Enteropathogenic E. coli EPEC-1 infection versus uninfected human SNU-C5 colorectal cancer cells [1-287 of 575]

SNU-C5 colorectal cancer cells were infected for 2 hours with EPEC-1 and compared with uninfected cells. EPEC-1 is an engineered enteropathogenic E. coli that injects the effector Tir. Tir inserts into the host membrane, where binding by the bacterial adhesin intimin clusters it; this triggers calcium influx, uptake of bacterial lipopolysaccharide and caspase-4-dependent pyroptosis. Lysates include bacteria attached to the cells.

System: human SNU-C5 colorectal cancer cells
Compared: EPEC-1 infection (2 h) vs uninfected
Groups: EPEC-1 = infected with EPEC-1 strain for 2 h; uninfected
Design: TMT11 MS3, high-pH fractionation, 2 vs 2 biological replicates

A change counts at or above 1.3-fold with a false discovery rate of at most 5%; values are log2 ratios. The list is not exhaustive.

Of 7842 proteins compared, 562 were higher and 13 lower in “EPEC-1” than in “uninfected”.

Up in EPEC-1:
cspA – Cold shock protein CspA [P0A9X9]; +8.1, 2/2 agree
sodA – Superoxide dismutase [Mn] [P00448]; +7.8, 2/2 agree
sucD – Succinate--CoA ligase [ADP-forming] subunit alpha [P0AGE9]; +7.4, 2/2 agree
ydcY – Uncharacterized protein YdcY [P64455]; +7.3, 2/2 agree
apt – Adenine phosphoribosyltransferase [P69503]; +7.2, 2/2 agree
rpsF – Small ribosomal subunit protein bS6 [P02358]; +7.2, 2/2 agree
rplJ – Large ribosomal subunit protein uL10 [P0A7J3]; +7.2, 2/2 agree
rpoZ – DNA-directed RNA polymerase subunit omega [P0A800]; +7.1, 2/2 agree
rcsB – Transcriptional regulatory protein RcsB [P0DMC7]; +7.1, 2/2 agree
yeaD – Putative glucose-6-phosphate 1-epimerase [P39173]; +7.0, 2/2 agree
bcp – Peroxiredoxin Bcp [P0AE52]; +7.0, 2/2 agree
secG – Protein-export membrane protein SecG [P0AG99]; +7.0, 2/2 agree
rplD – Large ribosomal subunit protein uL4 [P60723]; +7.0, 2/2 agree
ydgA – Protein YdgA [P77804]; +7.0, 2/2 agree
purA – Adenylosuccinate synthetase [P0A7D4]; +6.9, 2/2 agree
aceF – Dihydrolipoyllysine-residue acetyltransferase component of pyruvate dehydrogenase complex [P06959]; +6.9, 2/2 agree
cydA – Cytochrome bd-I ubiquinol oxidase subunit 1 [P0ABJ9]; +6.9, 2/2 agree
cspE – Cold shock-like protein CspE [P0A972]; +6.9, 2/2 agree
ubiK – Ubiquinone biosynthesis accessory factor UbiK [Q46868]; +6.8, 2/2 agree
lepB – Signal peptidase I [P00803]; +6.8, 2/2 agree
proQ – RNA chaperone ProQ [P45577]; +6.8, 2/2 agree
glnH – Glutamine-binding periplasmic protein [P0AEQ3]; +6.7, 2/2 agree
orn – Oligoribonuclease [P0A784]; +6.7, 2/2 agree
rpsJ – Small ribosomal subunit protein uS10 [P0A7R5]; +6.7, 2/2 agree
bamC – Outer membrane protein assembly factor BamC [P0A903]; +6.7, 2/2 agree
lptB – Lipopolysaccharide export system ATP-binding protein LptB [P0A9V1]; +6.6, 2/2 agree
tpx – Thiol peroxidase [P0A862]; +6.6, 2/2 agree
traT – TraT complement resistance protein [P13979]; +6.6, 2/2 agree
hns – DNA-binding protein H-NS [P0ACF8]; +6.6, 2/2 agree
hupA – DNA-binding protein HU-alpha [P0ACF0]; +6.6, 2/2 agree
fbp – Fructose-1,6-bisphosphatase class 1 [P0A993]; +6.6, 2/2 agree
thyA – Thymidylate synthase [P0A884]; +6.6, 2/2 agree
hscA – Chaperone protein HscA [P0A6Z1]; +6.5, 2/2 agree
pykF – Pyruvate kinase I [P0AD61]; +6.5, 2/2 agree
yfdX – Protein YfdX [P76520]; +6.5, 2/2 agree
tmaR – Pole-localizer protein TmaR [P0A8M6]; +6.5, 2/2 agree
rplV – Large ribosomal subunit protein uL22 [P61175]; +6.4, 2/2 agree
stpA – DNA-binding protein StpA [P0ACG1]; +6.4, 2/2 agree
rpmG – Large ribosomal subunit protein bL33 [P0A7N9]; +6.4, 2/2 agree
metQ – D-methionine-binding lipoprotein MetQ [P28635]; +6.4, 2/2 agree
rpmA – Large ribosomal subunit protein bL27 [P0A7L8]; +6.4, 2/2 agree
yajQ – Nucleotide-binding protein YajQ [P0A8E7]; +6.3, 2/2 agree
pal – Peptidoglycan-associated lipoprotein [P0A912]; +6.3, 2/2 agree
fldA – Flavodoxin 1 [P61949]; +6.3, 2/2 agree
oxc – Oxalyl-CoA decarboxylase [P0AFI0]; +6.3, 2/2 agree
grcA – Autonomous glycyl radical cofactor [P68066]; +6.3, 2/2 agree
ptsI – Phosphoenolpyruvate-protein phosphotransferase [P08839]; +6.3, 2/2 agree
selD – Selenide, water dikinase [P16456]; +6.3, 2/2 agree
cirA – Colicin I receptor [P17315]; +6.3, 2/2 agree
ompX – Outer membrane protein X [P0A917]; +6.3, 2/2 agree
entB – Enterobactin synthase component B [P0ADI4]; +6.3, 2/2 agree
purC – Phosphoribosylaminoimidazole-succinocarboxamide synthase [P0A7D7]; +6.3, 2/2 agree
gpmI – 2,3-bisphosphoglycerate-independent phosphoglycerate mutase [P37689]; +6.3, 2/2 agree
dsbA – Thiol:disulfide interchange protein DsbA [P0AEG4]; +6.3, 2/2 agree
upp – Uracil phosphoribosyltransferase [P0A8F0]; +6.2, 2/2 agree
ahpC – Alkyl hydroperoxide reductase C [P0AE08]; +6.2, 2/2 agree
rpsR – Small ribosomal subunit protein bS18 [P0A7T7]; +6.2, 2/2 agree
glmS – Glutamine--fructose-6-phosphate aminotransferase [isomerizing] [P17169]; +6.2, 2/2 agree
atpG – ATP synthase gamma chain [P0ABA6]; +6.2, 2/2 agree
pyrH – Uridylate kinase [P0A7E9]; +6.2, 2/2 agree
serS – Serine--tRNA ligase [P0A8L1]; +6.2, 2/2 agree
codA – Cytosine deaminase [P25524]; +6.2, 2/2 agree
rplL – Large ribosomal subunit protein bL12 [P0A7K2]; +6.2, 2/2 agree
maeB – NADP-dependent malic enzyme [P76558]; +6.2, 2/2 agree
eptC – Phosphoethanolamine transferase EptC [P0CB39]; +6.2, 2/2 agree
tdh – L-threonine 3-dehydrogenase [P07913]; +6.1, 2/2 agree
aspC – Aspartate aminotransferase [P00509]; +6.1, 2/2 agree
accD – Acetyl-coenzyme A carboxylase carboxyl transferase subunit beta [P0A9Q5]; +6.1, 2/2 agree
rplU – Large ribosomal subunit protein bL21 [P0AG48]; +6.1, 2/2 agree
glpQ – Glycerophosphodiester phosphodiesterase, periplasmic [P09394]; +6.1, 2/2 agree
fliC – Flagellin [P04949]; +6.1, 2/2 agree
rplE – Large ribosomal subunit protein uL5 [P62399]; +6.1, 2/2 agree
CXCL2 – C-X-C motif chemokine 2 [P19875] from Homo sapiens; +6.1, 2/2 agree
rpmD – Large ribosomal subunit protein uL30 [P0AG51]; +6.1, 2/2 agree
rplW – Large ribosomal subunit protein uL23 [P0ADZ0]; +6.1, 2/2 agree
adk – Adenylate kinase [P69441]; +6.1, 2/2 agree
skp – Chaperone protein Skp [P0AEU7]; +6.1, 2/2 agree
nfsB – Oxygen-insensitive NAD(P)H nitroreductase [P38489]; +6.1, 2/2 agree
yfgM – Ancillary SecYEG translocon subunit [P76576]; +6.1, 2/2 agree
atpA – ATP synthase subunit alpha [P0ABB0]; +6.1, 2/2 agree
dapA – 4-hydroxy-tetrahydrodipicolinate synthase [P0A6L2]; +6.1, 2/2 agree
sucA – 2-oxoglutarate dehydrogenase E1 component [P0AFG3]; +6.0, 2/2 agree
can – Carbonic anhydrase 2 [P61517]; +6.0, 2/2 agree
glnB – Nitrogen regulatory protein P-II 1 [P0A9Z1]; +6.0, 2/2 agree
pepB – Peptidase B [P37095]; +6.0, 2/2 agree
tktA – Transketolase 1 [P27302]; +6.0, 2/2 agree
deoD – Purine nucleoside phosphorylase DeoD-type [P0ABP8]; +6.0, 2/2 agree
nadE – NH(3)-dependent NAD(+) synthetase [P18843]; +6.0, 2/2 agree
rpsO – Small ribosomal subunit protein uS15 [P0ADZ4]; +6.0, 2/2 agree
mipA – MltA-interacting protein [P0A908]; +6.0, 2/2 agree
rpsL – Small ribosomal subunit protein uS12 [P0A7S3]; +6.0, 2/2 agree
rpsS – Small ribosomal subunit protein uS19 [P0A7U3]; +6.0, 2/2 agree
rpsN – Small ribosomal subunit protein uS14 [P0AG59]; +6.0, 2/2 agree
rplT – Large ribosomal subunit protein bL20 [P0A7L3]; +6.0, 2/2 agree
pntB – NAD(P) transhydrogenase subunit beta [P0AB67]; +6.0, 2/2 agree
asd – Aspartate-semialdehyde dehydrogenase [P0A9Q9]; +6.0, 2/2 agree
yoaB – RutC family protein YoaB [P0AEB7]; +6.0, 2/2 agree
malE – Maltose/maltodextrin-binding periplasmic protein [P0AEX9]; +6.0, 2/2 agree
purM – Phosphoribosylformylglycinamidine cyclo-ligase [P08178]; +6.0, 2/2 agree
trxA – Thioredoxin 1 [P0AA25]; +6.0, 2/2 agree
infC – Translation initiation factor IF-3 [P0A707]; +6.0, 2/2 agree
rpsG – Small ribosomal subunit protein uS7 [P02359]; +5.9, 2/2 agree
lpp – Major outer membrane lipoprotein Lpp [P69776]; +5.9, 2/2 agree
ydgH – Protein YdgH [P76177]; +5.9, 2/2 agree
lpdA – Dihydrolipoyl dehydrogenase [P0A9P0]; +5.9, 2/2 agree
nrdF – Ribonucleoside-diphosphate reductase 2 subunit beta [P37146]; +5.9, 2/2 agree
znuA – High-affinity zinc uptake system protein ZnuA [P39172]; +5.9, 2/2 agree
rpe – Ribulose-phosphate 3-epimerase [P0AG07]; +5.9, 2/2 agree
gstA – Glutathione S-transferase GstA [P0A9D2]; +5.9, 2/2 agree
rplS – Large ribosomal subunit protein bL19 [P0A7K6]; +5.9, 2/2 agree
ptsG – PTS system glucose-specific EIICB component [P69786]; +5.9, 2/2 agree
tcyJ – L-cystine-binding protein TcyJ [P0AEM9]; +5.9, 2/2 agree
glnS – Glutamine--tRNA ligase [P00962]; +5.9, 2/2 agree
talB – Transaldolase B [P0A870]; +5.9, 2/2 agree
trpA – Tryptophan synthase alpha chain [P0A877]; +5.9, 2/2 agree
frr – Ribosome-recycling factor [P0A805]; +5.9, 2/2 agree
ucpA – Oxidoreductase UcpA [P37440]; +5.9, 2/2 agree
ansB – L-asparaginase 2 [P00805]; +5.9, 2/2 agree
ridA – 2-iminobutanoate/2-iminopropanoate deaminase [P0AF93]; +5.9, 2/2 agree
prmB – Ribosomal protein uL3 glutamine methyltransferase [P39199]; +5.9, 2/2 agree
pgm – Phosphoglucomutase [P36938]; +5.8, 2/2 agree
rpsA – Small ribosomal subunit protein bS1 [P0AG67]; +5.8, 2/2 agree
slyB – Outer membrane lipoprotein SlyB [P0A905]; +5.8, 2/2 agree
rplR – Large ribosomal subunit protein uL18 [P0C018]; +5.8, 2/2 agree
fruK – 1-phosphofructokinase [P0AEW9]; +5.8, 2/2 agree
hemL – Glutamate-1-semialdehyde 2,1-aminomutase [P23893]; +5.8, 2/2 agree
tldD – Metalloprotease TldD [P0AGG8]; +5.8, 2/2 agree
rpsQ – Small ribosomal subunit protein uS17 [P0AG63]; +5.8, 2/2 agree
lrp – Leucine-responsive regulatory protein [P0ACJ0]; +5.8, 2/2 agree
groES – Co-chaperonin GroES [P0A6F9]; +5.8, 2/2 agree
pfkA – ATP-dependent 6-phosphofructokinase isozyme 1 [P0A796]; +5.8, 2/2 agree
ygiM – Uncharacterized protein YgiM [P0ADT8]; +5.8, 2/2 agree
ptsH – Phosphocarrier protein HPr [P0AA04]; +5.8, 2/2 agree
aroA – 3-phosphoshikimate 1-carboxyvinyltransferase [P0A6D3]; +5.8, 2/2 agree
leuS – Leucine--tRNA ligase [P07813]; +5.8, 2/2 agree
rsuA – Ribosomal small subunit pseudouridine synthase A [P0AA43]; +5.8, 2/2 agree
fusA – Elongation factor G [P0A6M8]; +5.8, 2/2 agree
icd – Isocitrate dehydrogenase [NADP] [P08200]; +5.8, 2/2 agree
exbD – Biopolymer transport protein ExbD [P0ABV2]; +5.8, 2/2 agree
rpsT – Small ribosomal subunit protein bS20 [P0A7U7]; +5.7, 2/2 agree
ileS – Isoleucine--tRNA ligase [P00956]; +5.7, 2/2 agree
dnaK – Chaperone protein DnaK [P0A6Y8]; +5.7, 2/2 agree
rpoB – DNA-directed RNA polymerase subunit beta [P0A8V2]; +5.7, 2/2 agree
der – GTPase Der [P0A6P5]; +5.7, 2/2 agree
uspE – Universal stress protein E [P0AAC0]; +5.7, 2/2 agree
sucB – Dihydrolipoyllysine-residue succinyltransferase component of 2-oxoglutarate dehydrogenase complex [P0AFG6]; +5.7, 2/2 agree
groEL – Chaperonin GroEL [P0A6F5]; +5.7, 2/2 agree
rplO – Large ribosomal subunit protein uL15 [P02413]; +5.7, 2/2 agree
ppa – Inorganic pyrophosphatase [P0A7A9]; +5.7, 2/2 agree
mprA – Transcriptional repressor MprA [P0ACR9]; +5.7, 2/2 agree
CXCL3 – C-X-C motif chemokine 3 [P19876] from Homo sapiens; +5.7, 2/2 agree
gapA – Glyceraldehyde-3-phosphate dehydrogenase A [P0A9B2]; +5.7, 2/2 agree
crr – PTS system glucose-specific EIIA component [P69783]; +5.7, 2/2 agree
pta – Phosphate acetyltransferase [P0A9M8]; +5.7, 2/2 agree
adhE – Bifunctional aldehyde-alcohol dehydrogenase AdhE [P0A9Q7]; +5.7, 2/2 agree
rplN – Large ribosomal subunit protein uL14 [P0ADY3]; +5.7, 2/2 agree
rplI – Large ribosomal subunit protein bL9 [P0A7R1]; +5.7, 2/2 agree
aroC – Chorismate synthase [P12008]; +5.7, 2/2 agree
pnp – Polyribonucleotide nucleotidyltransferase [P05055]; +5.7, 2/2 agree
slyD – FKBP-type peptidyl-prolyl cis-trans isomerase SlyD [P0A9K9]; +5.7, 2/2 agree
nusA – Transcription termination/antitermination protein NusA [P0AFF6]; +5.7, 2/2 agree
pyrB – Aspartate carbamoyltransferase catalytic subunit [P0A786]; +5.6, 2/2 agree
cpxR – Transcriptional regulatory protein CpxR [P0AE88]; +5.6, 2/2 agree
dppA – Dipeptide-binding protein [P23847]; +5.6, 2/2 agree
tsf – Elongation factor Ts [P0A6P1]; +5.6, 2/2 agree
clpP – ATP-dependent Clp protease proteolytic subunit [P0A6G7]; +5.6, 2/2 agree
yhgF – Protein YhgF [P46837]; +5.6, 2/2 agree
pgk – Phosphoglycerate kinase [P0A799]; +5.6, 2/2 agree
serA – D-3-phosphoglycerate dehydrogenase [P0A9T0]; +5.6, 2/2 agree
atpF – ATP synthase subunit b [P0ABA0]; +5.6, 2/2 agree
rpmC – Large ribosomal subunit protein uL29 [P0A7M6]; +5.6, 2/2 agree
etk – Tyrosine-protein kinase etk [P38134]; +5.6, 2/2 agree
atpD – ATP synthase subunit beta [P0ABB4]; +5.6, 2/2 agree
nusG – Transcription termination/antitermination protein NusG [P0AFG0]; +5.6, 2/2 agree
mdh – Malate dehydrogenase [P61889]; +5.6, 2/2 agree
rpsI – Small ribosomal subunit protein uS9 [P0A7X3]; +5.6, 2/2 agree
hpt – Hypoxanthine phosphoribosyltransferase [P0A9M2]; +5.6, 2/2 agree
eno – Enolase [P0A6P9]; +5.6, 2/2 agree
proP – Proline/betaine transporter [P0C0L7]; +5.6, 2/2 agree
mgtA – Magnesium-transporting ATPase, P-type 1 [P0ABB8]; +5.5, 2/2 agree
rplC – Large ribosomal subunit protein uL3 [P60438]; +5.5, 2/2 agree
rpoA – DNA-directed RNA polymerase subunit alpha [P0A7Z4]; +5.5, 2/2 agree
fepB – Ferric enterobactin-binding periplasmic protein FepB [P0AEL6]; +5.5, 2/2 agree
ispD – 2-C-methyl-D-erythritol 4-phosphate cytidylyltransferase [Q46893]; +5.5, 2/2 agree
fnr – Fumarate and nitrate reduction regulatory protein [P0A9E5]; +5.5, 2/2 agree
rpmE – Large ribosomal subunit protein bL31 [P0A7M9]; +5.5, 2/2 agree
tig – Trigger factor [P0A850]; +5.5, 2/2 agree
prlC – Oligopeptidase A [P27298]; +5.5, 2/2 agree
ahpF – Alkyl hydroperoxide reductase subunit F [P35340]; +5.5, 2/2 agree
glyA – Serine hydroxymethyltransferase [P0A825]; +5.5, 2/2 agree
rplM – Large ribosomal subunit protein uL13 [P0AA10]; +5.5, 2/2 agree
udp – Uridine phosphorylase [P12758]; +5.5, 2/2 agree
rpsE – Small ribosomal subunit protein uS5 [P0A7W1]; +5.5, 2/2 agree
rpsC – Small ribosomal subunit protein uS3 [P0A7V3]; +5.5, 2/2 agree
rplF – Large ribosomal subunit protein uL6 [P0AG55]; +5.5, 2/2 agree
nuoE – NADH-quinone oxidoreductase subunit E [P0AFD1]; +5.5, 2/2 agree
yncE – Uncharacterized protein YncE [P76116]; +5.5, 2/2 agree
maoP – Macrodomain Ori protein [P0ADN2]; +5.5, 2/2 agree
rpsK – Small ribosomal subunit protein uS11 [P0A7R9]; +5.4, 2/2 agree
deoB – Phosphopentomutase [P0A6K6]; +5.4, 2/2 agree
panC – Pantothenate synthetase [P31663]; +5.4, 2/2 agree
tyrS – Tyrosine--tRNA ligase [P0AGJ9]; +5.4, 2/2 agree
ybiS – Probable L,D-transpeptidase YbiS [P0AAX8]; +5.4, 2/2 agree
fbaA – Fructose-bisphosphate aldolase class 2 [P0AB71]; +5.4, 2/2 agree
degQ – Periplasmic pH-dependent serine endoprotease DegQ [P39099]; +5.4, 2/2 agree
entE – Enterobactin synthase component E [P10378]; +5.4, 2/2 agree
rpsB – Small ribosomal subunit protein uS2 [P0A7V0]; +5.4, 2/2 agree
rraA – Regulator of ribonuclease activity A [P0A8R0]; +5.4, 2/2 agree
speA – Biosynthetic arginine decarboxylase [P21170]; +5.4, 2/2 agree
iscU – Iron-sulfur cluster assembly scaffold protein IscU [P0ACD4]; +5.4, 2/2 agree
purF – Amidophosphoribosyltransferase [P0AG16]; +5.4, 2/2 agree
rplP – Large ribosomal subunit protein uL16 [P0ADY7]; +5.4, 2/2 agree
slyA – Transcriptional regulator SlyA [P0A8W2]; +5.4, 2/2 agree
ackA – Acetate kinase [P0A6A3]; +5.4, 2/2 agree
fkpA – FKBP-type peptidyl-prolyl cis-trans isomerase FkpA [P45523]; +5.4, 2/2 agree
gcvP – Glycine dehydrogenase (decarboxylating) [P33195]; +5.4, 2/2 agree
fur – Ferric uptake regulation protein [P0A9A9]; +5.4, 2/2 agree
glpD – Aerobic glycerol-3-phosphate dehydrogenase [P13035]; +5.4, 2/2 agree
rpsU – Small ribosomal subunit protein bS21 [P68679]; +5.4, 2/2 agree
lysS – Lysine--tRNA ligase [P0A8N3]; +5.4, 2/2 agree
htpG – Chaperone protein HtpG [P0A6Z3]; +5.4, 2/2 agree
prmA – Ribosomal protein L11 methyltransferase [P0A8T1]; +5.3, 2/2 agree
pflB – Formate acetyltransferase 1 [P09373]; +5.3, 2/2 agree
yeiP – Elongation factor P-like protein [P0A6N8]; +5.3, 2/2 agree
speB – Agmatinase [P60651]; +5.3, 2/2 agree
kdsA – 2-dehydro-3-deoxyphosphooctonate aldolase [P0A715]; +5.3, 2/2 agree
secB – Protein-export protein SecB [P0AG86]; +5.3, 2/2 agree
fabA – 3-hydroxydecanoyl-[acyl-carrier-protein] dehydratase [P0A6Q3]; +5.3, 2/2 agree
mlaC – Intermembrane phospholipid transport system binding protein MlaC [P0ADV7]; +5.3, 2/2 agree
aroG – Phospho-2-dehydro-3-deoxyheptonate aldolase, Phe-sensitive [P0AB91]; +5.3, 2/2 agree
uspF – Universal stress protein F [P37903]; +5.3, 2/2 agree
cysK – Cysteine synthase A [P0ABK5]; +5.3, 2/2 agree
ydfG – NADP-dependent 3-hydroxy acid dehydrogenase YdfG [P39831]; +5.3, 2/2 agree
lolB – Outer-membrane lipoprotein LolB [P61320]; +5.3, 2/2 agree
tolC – Outer membrane protein TolC [P02930]; +5.3, 2/2 agree
hslV – ATP-dependent protease subunit HslV [P0A7B8]; +5.3, 2/2 agree
ribC – Riboflavin synthase [P0AFU8]; +5.3, 2/2 agree
yihI – Der GTPase-activating protein YihI [P0A8H6]; +5.3, 2/2 agree
aceE – Pyruvate dehydrogenase E1 component [P0AFG8]; +5.3, 2/2 agree
ftsZ – Cell division protein FtsZ [P0A9A6]; +5.3, 2/2 agree
grpE – Protein GrpE [P09372]; +5.3, 2/2 agree
gmd – GDP-mannose 4,6-dehydratase [P0AC88]; +5.3, 2/2 agree
yciI – Protein YciI [P0AB55]; +5.2, 2/2 agree
degP – Periplasmic serine endoprotease DegP [P0C0V0]; +5.2, 2/2 agree
proS – Proline--tRNA ligase [P16659]; +5.2, 2/2 agree
acpP – Acyl carrier protein [P0A6A8]; +5.2, 2/2 agree
hldD – ADP-L-glycero-D-manno-heptose-6-epimerase [P67910]; +5.2, 2/2 agree
rpsP – Small ribosomal subunit protein bS16 [P0A7T3]; +5.2, 2/2 agree
sspA – Stringent starvation protein A [P0ACA3]; +5.2, 2/2 agree
glgP – Glycogen phosphorylase [P0AC86]; +5.2, 2/2 agree
prs – Ribose-phosphate pyrophosphokinase [P0A717]; +5.2, 2/2 agree
uspA – Universal stress protein A [P0AED0]; +5.2, 2/2 agree
hslU – ATP-dependent protease ATPase subunit HslU [P0A6H5]; +5.2, 2/2 agree
rplA – Large ribosomal subunit protein uL1 [P0A7L0]; +5.2, 2/2 agree
alaA – Glutamate-pyruvate aminotransferase AlaA [P0A959]; +5.2, 2/2 agree
pepN – Aminopeptidase N [P04825]; +5.2, 2/2 agree
ybhC – Putative acyl-CoA thioester hydrolase YbhC [P46130]; +5.2, 2/2 agree
rpoC – DNA-directed RNA polymerase subunit beta' [P0A8T7]; +5.2, 2/2 agree
dapD – 2,3,4,5-tetrahydropyridine-2,6-dicarboxylate N-succinyltransferase [P0A9D8]; +5.2, 2/2 agree
gyrB – DNA gyrase subunit B [P0AES6]; +5.2, 2/2 agree
yebC – Probable transcriptional regulatory protein YebC [P0A8A0]; +5.2, 2/2 agree
tgt – Queuine tRNA-ribosyltransferase [P0A847]; +5.2, 2/2 agree
ribD – Riboflavin biosynthesis protein RibD [P25539]; +5.1, 2/2 agree
rpsD – Small ribosomal subunit protein uS4 [P0A7V8]; +5.1, 2/2 agree
ydfZ – Putative selenoprotein YdfZ [P64463]; +5.1, 2/2 agree
manX – PTS system mannose-specific EIIAB component [P69797]; +5.1, 2/2 agree
ftsH – ATP-dependent zinc metalloprotease FtsH [P0AAI3]; +5.1, 2/2 agree
tpiA – Triosephosphate isomerase [P0A858]; +5.1, 2/2 agree
coaBC – Coenzyme A biosynthesis bifunctional protein CoaBC [P0ABQ0]; +5.1, 2/2 agree
fruB – Multiphosphoryl transfer protein [P69811]; +5.1, 2/2 agree
nusB – Transcription antitermination protein NusB [P0A780]; +5.1, 2/2 agree
bamA – Outer membrane protein assembly factor BamA [P0A940]; +5.1, 2/2 agree
glmM – Phosphoglucosamine mutase [P31120]; +5.1, 2/2 agree
ybeD – UPF0250 protein YbeD [P0A8J4]; +5.1, 2/2 agree

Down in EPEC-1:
SERPINB6 – Serpin B6 [P35237]; -2.2, 2/2 agree
TXNIP – Thioredoxin-interacting protein [Q9H3M7]; -1.8, 2/2 agree
KLK10 – Kallikrein-10 [O43240]; -0.8, 2/2 agree
TGFBI – Transforming growth factor-beta-induced protein ig-h3 [Q15582]; -0.7, 2/2 agree
SH3BGRL3 – SH3 domain-binding glutamic acid-rich-like protein 3 [Q9H299]; -0.4, 2/2 agree
YAP1 – Transcriptional coactivator YAP1 [P46937]; -0.4, 2/2 agree
LAD1 – Ladinin-1 [O00515]; -0.4, 2/2 agree
S100A2 – Protein S100-A2 [P29034]; -0.4, 2/2 agree
ADIRF – Adipogenesis regulatory factor [Q15847]; -0.4, 2/2 agree
GYG1 – Glycogenin-1 [P46976]; -0.4, 2/2 agree
UBE2C – Ubiquitin-conjugating enzyme E2 C [O00762]; -0.4, 2/2 agree
SQSTM1 – Sequestosome-1 [Q13501]; -0.4, 2/2 agree
SPAG7 – Sperm-associated antigen 7 [O75391]; -0.4, 2/2 agree

E. coli proteins from adherent bacteria dominate the increases. Because they are not detected in uninfected cells, their very large ratios reflect bacterial presence rather than regulation. Among host proteins, CXCL3 rises, while serpin B6 and TXNIP are clearly lower and kallikrein-10, TGFBI and YAP1 are modestly lower.